Title: Large ribosomal subunit protein bL31B (rpmE2), Lactococcus lactis

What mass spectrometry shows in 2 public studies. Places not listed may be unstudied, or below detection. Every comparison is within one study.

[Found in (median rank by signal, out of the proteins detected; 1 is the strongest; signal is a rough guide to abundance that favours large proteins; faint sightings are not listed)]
cultured cells — #48 of 1000 (1 study)
cultured cells — #83 of 890 (1 study)

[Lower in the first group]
Lactococcus lactis subsp. lactis biovar diacetylactis FM03 cells from lactose-limited chemostats; pH 8 vs pH 6: 1.9× (n=4)